## Sus scrofa NP_001106907.1, alpha-2-macroglobulin receptor-associated protein precursor

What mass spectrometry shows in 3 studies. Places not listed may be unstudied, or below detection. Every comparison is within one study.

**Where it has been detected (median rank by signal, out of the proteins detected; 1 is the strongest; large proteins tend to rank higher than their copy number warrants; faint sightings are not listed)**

- muscle satellite cells	rank 920 of 2700 (1 study)
- heart	rank 960 of 1700 (1 study)
- skeletal muscle	rank 1200 of 2100 (1 study)